Vitis vinifera V-type proton ATPase subunit G (VIT_13s0019g04230) [A5C0H0]

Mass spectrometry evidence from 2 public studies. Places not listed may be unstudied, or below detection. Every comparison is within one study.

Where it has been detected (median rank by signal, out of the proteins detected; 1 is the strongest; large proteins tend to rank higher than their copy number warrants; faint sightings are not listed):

- berry mesocarp — rank 890 of 1400 (1 study)
- leaf petiole — rank 2100 of 3900 (1 study)
- leaf petiole (Vitis vinifera with Grapevine red blotch virus) — rank 2300 of 4000 (1 study)

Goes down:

- post-veraison vs pre-veraison [berry mesocarp of Niagara Rosada grapevine]: 1.9× (n=3)